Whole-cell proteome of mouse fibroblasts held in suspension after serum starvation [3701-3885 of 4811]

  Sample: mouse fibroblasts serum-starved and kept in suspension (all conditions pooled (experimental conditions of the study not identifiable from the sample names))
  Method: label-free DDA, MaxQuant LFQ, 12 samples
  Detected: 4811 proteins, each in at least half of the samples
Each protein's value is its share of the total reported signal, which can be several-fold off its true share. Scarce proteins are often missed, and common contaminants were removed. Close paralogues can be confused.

3701. Protein SPT2 homolog (Spty2d1) [Q68FG3] | 8.4 ppm
3702. Nucleolar protein 8 (Nol8) [Q3UHX0] | 8.4 ppm
3703. Protein 4.1 (Epb41) [P48193] | 8.4 ppm
3704. Ubiquitin-conjugating enzyme E2 R1 (Cdc34) [Q8CFI2] | 8.4 ppm
3705. Stomatin (Stom) [P54116] | 8.4 ppm
3706. Golgi integral membrane protein 4 (Golim4) [Q8BXA1] | 8.4 ppm
3707. DENN domain-containing protein 4C (Dennd4c) [A6H8H2] | 8.4 ppm
3708. Phosphatidylinositol 3-kinase catalytic subunit type 3 (Pik3c3) [Q6PF93] | 8.4 ppm
3709. Vacuolar protein sorting-associated protein 37B (Vps37b) [Q8R0J7] | 8.4 ppm
3710. Ankyrin repeat domain-containing protein 11 (Ankrd11) [E9Q4F7] | 8.4 ppm
3711. Methylmalonate-semialdehyde/malonate-semialdehyde dehydrogenase [acylating], mitochondrial (Aldh6a1) [Q9EQ20] | 8.4 ppm
3712. Diablo IAP-binding mitochondrial protein (Diablo) [Q9JIQ3] | 8.4 ppm
3713. AT-rich interactive domain-containing protein 4B (Arid4b) [A2CG63] | 8.4 ppm
3714. 2'-5'-oligoadenylate synthase 3 (Oas3) [Q8VI93] | 8.3 ppm
3715. IQ calmodulin-binding motif-containing protein 1 (Iqcb1) [Q8BP00] | 8.3 ppm
3716. Melanoma-associated antigen D1 (Maged1) [Q9QYH6] | 8.3 ppm
3717. Outer kinetochore KNL1 complex subunit ZWINT (Zwint) [Q9CQU5] | 8.3 ppm
3718. Membrane-associated tyrosine- and threonine-specific cdc2-inhibitory kinase (Pkmyt1) [Q9ESG9] | 8.3 ppm
3719. Ubiquitin-conjugating enzyme E2 E1 (Ube2e1) [P52482] | 8.3 ppm
3720. Nuclear cap-binding protein subunit 2 (Ncbp2) [Q9CQ49] | 8.3 ppm
3721. Centrosomal protein of 170 kDa (Cep170) [Q6A065] | 8.3 ppm
3722. 45 kDa calcium-binding protein (Sdf4) [Q61112] | 8.3 ppm
3723. Protein odr-4 homolog (Odr4) [Q4PJX1] | 8.3 ppm
3724. GRIP1-associated protein 1 (Gripap1) [Q8VD04] | 8.3 ppm
3725. Ubiquitin-associated protein 1 (Ubap1) [Q8BH48] | 8.3 ppm
3726. Cytochrome c oxidase assembly factor 7 (Coa7) [Q921H9] | 8.3 ppm
3727. Serine/threonine-protein kinase PAK 4 (Pak4) [Q8BTW9] | 8.3 ppm
3728. Speckle targeted PIP5K1A-regulated poly(A) polymerase (Tut1) [Q8R3F9] | 8.2 ppm
3729. CST complex subunit TEN1 (Ten1) [Q9D7K2] | 8.2 ppm
3730. Bromodomain-containing protein 1 (Brd1) [G5E8P1] | 8.2 ppm
3731. Zinc finger matrin-type protein 2 (Zmat2) [Q9CPW7] | 8.2 ppm
3732. Paladin (Pald1) [P70261] | 8.2 ppm
3733. TNF receptor-associated factor 2 (Traf2) [P39429] | 8.2 ppm
3734. Ubiquitin carboxyl-terminal hydrolase CYLD (Cyld) [Q80TQ2] | 8.2 ppm
3735. Mediator of RNA polymerase II transcription subunit 11 (Med11) [Q9D8C6] | 8.2 ppm
3736. Protein FAM76B (Fam76b) [Q80XP8] | 8.2 ppm
3737. Tudor-interacting repair regulator protein (Nudt16l1) [Q8VHN8] | 8.2 ppm
3738. Glutaredoxin-1 (Glrx) [Q9QUH0] | 8.2 ppm
3739. Reactive oxygen species modulator 1 (Romo1) [P60603] | 8.2 ppm
3740. Derlin-2 (Derl2) [Q8BNI4] | 8.2 ppm
3741. Multiple inositol polyphosphate phosphatase 1 (Minpp1) [Q9Z2L6] | 8.2 ppm
3742. Cyclin-K (Ccnk) [O88874] | 8.2 ppm
3743. Transmembrane protein 161A (Tmem161a) [Q8VCA6] | 8.1 ppm
3744. Oxidoreductase NAD-binding domain-containing protein 1 (Oxnad1) [Q8VE38] | 8.1 ppm
3745. Serine/threonine-protein kinase MARK2 (Mark2) [Q05512] | 8.1 ppm
3746. tRNA (guanine-N(7)-)-methyltransferase (Mettl1) [Q9Z120] | 8.1 ppm
3747. Histone-lysine N-methyltransferase SETD1A (Setd1a) [E9PYH6] | 8.1 ppm
3748. ARF GTPase-activating protein GIT2 (Git2) [Q9JLQ2] | 8.1 ppm
3749. Ubiquitin carboxyl-terminal hydrolase 36 (Usp36) [B1AQJ2] | 8.1 ppm
3750. Splicing factor C9orf78 homolog (Q3TQI7) | 8.1 ppm
3751. Serine beta-lactamase-like protein LACTB, mitochondrial (Lactb) [Q9EP89] | 8.1 ppm
3752. Inositol 1,4,5-trisphosphate-gated calcium channel ITPR2 (Itpr2) [Q9Z329] | 8.1 ppm
3753. ATPase MORC2A (Morc2a) [Q69ZX6] | 8 ppm
3754. Proteasome activator complex subunit 4 (Psme4) [Q5SSW2] | 8 ppm
3755. Rho GTPase-activating protein 35 (Arhgap35) [Q91YM2] | 8 ppm
3756. Neprilysin (Mme) [Q61391] | 8 ppm
3757. TraB domain-containing protein (Trabd) [Q99JY4] | 8 ppm
3758. 72 kDa type IV collagenase (Mmp2) [P33434] | 8 ppm
3759. Dipeptidyl peptidase 2 (Dpp7) [Q9ET22] | 8 ppm
3760. Rho guanine nucleotide exchange factor 40 (Arhgef40) [Q3UPH7] | 8 ppm
3761. Protein tweety homolog 3 (Ttyh3) [Q6P5F7] | 8 ppm
3762. DNA/RNA-binding protein KIN17 (Kin) [Q8K339] | 8 ppm
3763. Histone deacetylase complex subunit SAP130 (Sap130) [Q8BIH0] | 7.9 ppm
3764. Armadillo repeat-containing protein 6 (Armc6) [Q8BNU0] | 7.9 ppm
3765. Cytoplasmic tRNA 2-thiolation protein 2 (Ctu2) [Q3U308] | 7.9 ppm
3766. Large ribosomal subunit protein mL62 (Mrpl58) [Q8R035] | 7.9 ppm
3767. Autophagy protein 5 (Atg5) [Q99J83] | 7.9 ppm
3768. Mediator of RNA polymerase II transcription subunit 22 (Med22) [Q62276] | 7.9 ppm
3769. Protein diaphanous homolog 2 (Diaph2) [O70566] | 7.9 ppm
3770. Nuclear factor of activated T-cells, cytoplasmic 1 (Nfatc1) [O88942] | 7.9 ppm
3771. Nesprin-3 (Syne3) [Q4FZC9] | 7.9 ppm
3772. Histone acetyltransferase p300 (Ep300) [B2RWS6] | 7.8 ppm
3773. Methylglutaconyl-CoA hydratase, mitochondrial (Auh) [Q9JLZ3] | 7.8 ppm
3774. WD repeat-containing protein 48 (Wdr48) [Q8BH57] | 7.8 ppm
3775. Apolipoprotein B receptor (Apobr) [Q8VBT6] | 7.8 ppm
3776. GA-binding protein subunit beta-2 (Gabpb2) [P81069] | 7.8 ppm
3777. High mobility group protein 2-like 1 (Hmgxb4) [Q80Y32] | 7.8 ppm
3778. UDP-glucose 4-epimerase (Gale) [Q8R059] | 7.7 ppm
3779. S-adenosyl-L-methionine-dependent tRNA 4-demethylwyosine synthase TYW1 (Tyw1) [Q8BJM7] | 7.7 ppm
3780. Lysosomal acid lipase/cholesteryl ester hydrolase (Lipa) [Q9Z0M5] | 7.7 ppm
3781. High mobility group protein 20A (Hmg20a) [Q9DC33] | 7.7 ppm
3782. Serine/threonine-protein phosphatase 4 regulatory subunit 3A (Ppp4r3a) [Q6P2K6] | 7.7 ppm
3783. Peptide deformylase, mitochondrial (Pdf) [S4R2K0] | 7.7 ppm
3784. Ribonuclease P protein subunit p25-like protein (Rpp25l) [Q99JH1] | 7.7 ppm
3785. Epsin-1 (Epn1) [Q80VP1] | 7.7 ppm
3786. Target of rapamycin complex 2 subunit MAPKAP1 (Mapkap1) [Q8BKH7] | 7.6 ppm
3787. Ribosome quality control complex subunit TCF25 (Tcf25) [Q8R3L2] | 7.6 ppm
3788. Actin-related protein 2/3 complex subunit 1A (Arpc1a) [Q9R0Q6] | 7.6 ppm
3789. EKC/KEOPS complex subunit Tprkb (Tprkb) [Q8QZZ7] | 7.6 ppm
3790. Rho guanine nucleotide exchange factor 12 (Arhgef12) [Q8R4H2] | 7.6 ppm
3791. Casein kinase I isoform delta (Csnk1d) [Q9DC28] | 7.6 ppm
3792. Vesicle transport protein USE1 (Use1) [Q9CQ56] | 7.6 ppm
3793. Ashwin (Q922M7) | 7.6 ppm
3794. ATP-binding cassette sub-family C member 4 (Abcc4) [E9Q236] | 7.6 ppm
3795. Synaptojanin-2-binding protein (Synj2bp) [Q9D6K5] | 7.6 ppm
3796. Ubiquitin-like domain-containing CTD phosphatase 1 (Ublcp1) [Q8BGR9] | 7.6 ppm
3797. Acireductone dioxygenase (Adi1) [Q99JT9] | 7.5 ppm
3798. E3 SUMO-protein ligase CBX4 (Cbx4) [O55187] | 7.5 ppm
3799. Syndecan-4 (Sdc4) [O35988] | 7.5 ppm
3800. Ras and Rab interactor 1 (Rin1) [Q921Q7] | 7.5 ppm
3801. Secernin-2 (Scrn2) [Q8VCA8] | 7.5 ppm
3802. TBC1 domain family member 1 (Tbc1d1) [Q60949] | 7.5 ppm
3803. Phosphatidylinositol 3-kinase regulatory subunit alpha (Pik3r1) [P26450] | 7.5 ppm
3804. Septin-10 (Septin10) [Q8C650] | 7.5 ppm
3805. DNA topoisomerase 3-beta-1 (Top3b) [Q9Z321] | 7.5 ppm
3806. RNA-binding protein 45 (Rbm45) [Q8BHN5] | 7.5 ppm
3807. Testis-expressed protein 264 homolog (Tex264) [E9Q137] | 7.5 ppm
3808. WW domain-binding protein 4 (Wbp4) [Q61048] | 7.5 ppm
3809. Ribonuclease H2 subunit B (Rnaseh2b) [Q80ZV0] | 7.5 ppm
3810. Protein YIPF5 (Yipf5) [Q9EQQ2] | 7.4 ppm
3811. Caspase-6 (Casp6) [O08738] | 7.4 ppm
3812. Carbonic anhydrase 13 (Ca13) [Q9D6N1] | 7.4 ppm
3813. Protein wntless homolog (Wls) [Q6DID7] | 7.4 ppm
3814. Zinc finger protein-like 1 (Zfpl1) [Q9DB43] | 7.4 ppm
3815. Activating signal cointegrator 1 complex subunit 2 (Ascc2) [Q91WR3] | 7.4 ppm
3816. Basement membrane-specific heparan sulfate proteoglycan core protein (Hspg2) [Q05793] | 7.4 ppm
3817. Coiled-coil domain-containing protein 167 (Ccdc167) [Q9D162] | 7.4 ppm
3818. COMM domain-containing protein 5 (Commd5) [Q8R395] | 7.3 ppm
3819. CCR4-NOT transcription complex subunit 6-like (Cnot6l) [Q8VEG6] | 7.3 ppm
3820. RAB11-binding protein RELCH (Relch) [Q148V7] | 7.3 ppm
3821. Polyhomeotic-like protein 3 (Phc3) [Q8CHP6] | 7.3 ppm
3822. Mitochondrial pyruvate carrier 2 (Mpc2) [Q9D023] | 7.3 ppm
3823. Ankyrin repeat and KH domain containing 1 (Ankhd1) [E9Q1M6] | 7.3 ppm
3824. PWWP domain-containing DNA repair factor 3A (Pwwp3a) [Q6DID5] | 7.3 ppm
3825. Tyrosine-protein phosphatase non-receptor type 2 (Ptpn2) [Q06180] | 7.3 ppm
3826. F-box/LRR-repeat protein 8 (Fbxl8) [Q8CIG9] | 7.3 ppm
3827. Ribosome quality control complex subunit NEMF (Nemf) [Q8CCP0] | 7.3 ppm
3828. Talin-2 (Tln2) [Q71LX4] | 7.3 ppm
3829. Ribosomal protein S6 kinase beta-1 (Rps6kb1) [Q8BSK8] | 7.3 ppm
3830. Arginyl-tRNA--protein transferase 1 (Ate1) [Q9Z2A5] | 7.2 ppm
3831. Probable ribosome biogenesis protein RLP24 (Rsl24d1) [Q99L28] | 7.2 ppm
3832. Mitochondrial import receptor subunit TOM7 homolog (Tomm7) [Q9D173] | 7.2 ppm
3833. Proteasome assembly chaperone 2 (Psmg2) [Q9EST4] | 7.2 ppm
3834. Aquaporin-1 (Aqp1) [Q02013] | 7.2 ppm
3835. Phosphatidate cytidylyltransferase 2 (Cds2) [Q99L43] | 7.2 ppm
3836. WD repeat-containing protein 76 (Wdr76) [A6PWY4] | 7.2 ppm
3837. Golgin subfamily A member 1 (Golga1) [Q9CW79] | 7.2 ppm
3838. Geranylgeranyl transferase type-2 subunit alpha (Rabggta) [Q9JHK4] | 7.2 ppm
3839. Syntaxin-16 (Stx16) [Q8BVI5] | 7.1 ppm
3840. Voltage-gated potassium channel subunit beta-2 (Kcnab2) [P62482] | 7.1 ppm
3841. TELO2-interacting protein 1 homolog (Tti1) [Q91V83] | 7.1 ppm
3842. Telomere length regulation protein TEL2 homolog (Telo2) [Q9DC40] | 7.1 ppm
3843. Activating signal cointegrator 1 (Trip4) [Q9QXN3] | 7.1 ppm
3844. Serine/threonine-protein kinase N1 (Pkn1) [P70268] | 7.1 ppm
3845. Trafficking protein particle complex 8 (Trappc8) [A0A286YCX6] | 7.1 ppm
3846. Methyl-CpG-binding domain protein 2 (Mbd2) [Q9Z2E1] | 7.1 ppm
3847. Aspartate--tRNA ligase, mitochondrial (Dars2) [Q8BIP0] | 7.1 ppm
3848. Deoxyribose-phosphate aldolase (Dera) [Q91YP3] | 7.1 ppm
3849. Ribonuclease H2 subunit C (Rnaseh2c) [Q9CQ18] | 7 ppm
3850. Cell division cycle-associated protein 3 (Cdca3) [Q99M54] | 7 ppm
3851. Actin nucleation-promoting factor WASL (Wasl) [Q91YD9] | 7 ppm
3852. Ubiquitin-conjugating enzyme E2 S (Ube2s) [Q921J4] | 7 ppm
3853. Kinetochore-associated protein NSL1 homolog (Nsl1) [Q8K305] | 7 ppm
3854. Basal cell adhesion molecule (Bcam) [Q9R069] | 7 ppm
3855. DnaJ homolog subfamily C member 21 (Dnajc21) [E9Q8D0] | 7 ppm
3856. CWF19-like protein 1 (Cwf19l1) [Q8CI33] | 7 ppm
3857. Serine/threonine-protein kinase TBK1 (Tbk1) [Q9WUN2] | 7 ppm
3858. Phosphomevalonate kinase (Pmvk) [Q9D1G2] | 7 ppm
3859. Active breakpoint cluster region-related protein (Abr) [Q5SSL4] | 7 ppm
3860. Thioredoxin reductase 3 (Txnrd3) [Q99MD6] | 6.9 ppm
3861. Membrane-associated guanylate kinase, WW and PDZ domain-containing protein 3 (Magi3) [Q9EQJ9] | 6.9 ppm
3862. Transcription factor Jun (Jun) [P05627] | 6.9 ppm
3863. Retinoic acid receptor RXR-beta (Rxrb) [P28704] | 6.9 ppm
3864. Amyloid-beta precursor protein (App) [P12023] | 6.9 ppm
3865. Gamma-soluble NSF attachment protein (Napg) [Q9CWZ7] | 6.9 ppm
3866. Probable helicase with zinc finger domain (Helz) [Q6DFV5] | 6.9 ppm
3867. ATP synthase mitochondrial F1 complex assembly factor 2 (Atpaf2) [Q91YY4] | 6.9 ppm
3868. Protein PALS1 (Pals1) [Q9JLB2] | 6.9 ppm
3869. PHD finger protein 14 (Phf14) [Q9D4H9] | 6.9 ppm
3870. Ubiquitin-conjugating enzyme E2 G1 (Ube2g1) [P62254] | 6.8 ppm
3871. Histone chaperone ASF1B (Asf1b) [Q9DAP7] | 6.8 ppm
3872. Alanine--tRNA ligase, mitochondrial (Aars2) [Q14CH7] | 6.8 ppm
3873. Deoxycytidine kinase (Dck) [P43346] | 6.8 ppm
3874. Interferon-inducible GTPase 1 (Iigp1) [Q9QZ85] | 6.8 ppm
3875. 3-ketodihydrosphingosine reductase (Kdsr) [Q6GV12] | 6.8 ppm
3876. Apoptosis-stimulating of p53 protein 2 (Tp53bp2) [Q8CG79] | 6.8 ppm
3877. Cilia- and flagella-associated protein 36 (Cfap36) [Q8C6E0] | 6.8 ppm
3878. RAD50-interacting protein 1 (Rint1) [Q8BZ36] | 6.8 ppm
3879. Protein YIPF3 (Yipf3) [Q3UDR8] | 6.8 ppm
3880. ADP-ribosylhydrolase ARH3 (Adprs) [Q8CG72] | 6.8 ppm
3881. Structural maintenance of chromosomes protein 6 (Smc6) [Q924W5] | 6.8 ppm
3882. Required for excision 1-B domain-containing protein (Rex1bd) [Q9CYZ6] | 6.8 ppm
3883. EKC/KEOPS complex subunit GON7 (Gon7) [P0C8B4] | 6.8 ppm
3884. Sister chromatid cohesion protein DCC1 (DSCC1) [Q14AI0] | 6.8 ppm
3885. mRNA-capping enzyme (Rngtt) [O55236] | 6.7 ppm